Mdc1 Mediator of DNA damage checkpoint protein 1, Rattus norvegicus

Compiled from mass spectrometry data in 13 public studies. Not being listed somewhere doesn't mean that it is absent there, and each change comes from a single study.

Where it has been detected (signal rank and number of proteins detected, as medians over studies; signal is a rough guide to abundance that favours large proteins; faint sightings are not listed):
spermatocytes — rank 580 of 4300 (1 study)
spermatids — rank 750 of 4200 (1 study)
R28 cells — rank 1000 of 4200 (1 study)
Sertoli cells — rank 1600 of 4400 (1 study)
INS-1E cells — rank 2900 of 10000 (1 study)
primitive heart tube — rank 2500 of 7100 (1 study)
heart primordium — rank 2700 of 7200 (1 study)
testis — rank 1700 of 2900 (3 studies, 1400 to 1800)
INS-1 832/13 cells — rank 2000 of 3200 (1 study)
INS-1 cells — rank 2500 of 5000 (1 study)
PC12 cells — rank 2600 of 3900 (1 study)
thymus — rank 2600 of 3800 (1 study)

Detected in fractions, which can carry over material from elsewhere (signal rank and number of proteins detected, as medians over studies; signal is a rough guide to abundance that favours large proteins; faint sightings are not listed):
INS-1E cells, membranes — rank 800 of 9300 (1 study)
L6 myoblasts, membranes — rank 1300 of 6200 (1 study)

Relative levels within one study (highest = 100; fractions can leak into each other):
testis 100, lung 12, kidney 8
fractions of INS-1E cells: membranes 100, whole 20, nucleus 9, cytoplasm 5

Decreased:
membrane-enriched fraction of rat L6 myoblast cell line differentiated into myotubes; 3 days of differentiation vs undifferentiated myoblasts: 1.8x (n=3)
membrane-enriched fraction of rat L6 myoblast cell line differentiated into myotubes; 7-day myotubes vs undifferentiated myoblasts: 2x (n=3)

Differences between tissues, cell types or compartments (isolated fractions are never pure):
Rattus norvegicus INS-1E cells; cytoplasm vs total lysate: 5.5x lower (n=3)
Rattus norvegicus INS-1E cells; membrane fraction vs total lysate: 4.2x higher (n=3)
Rattus norvegicus INS-1E cells; nucleus vs total lysate: 2.1x lower (n=3)
Rattus norvegicus; testis vs kidney: 13x higher (n=4)

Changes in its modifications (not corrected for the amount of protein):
S168 phosphorylation (Q5U2M8): rat cardiac cells in an in vitro model of myocardial hypertrophy and fibrosis; myocardial hypertrophy and fibrosis model vs control: 2.4x lower (n=3)
S350 and/or S354 phosphorylation (Q5U2M8): rat cardiac cells in an in vitro model of myocardial hypertrophy and fibrosis; myocardial hypertrophy and fibrosis model vs control: 2.2x higher (n=3)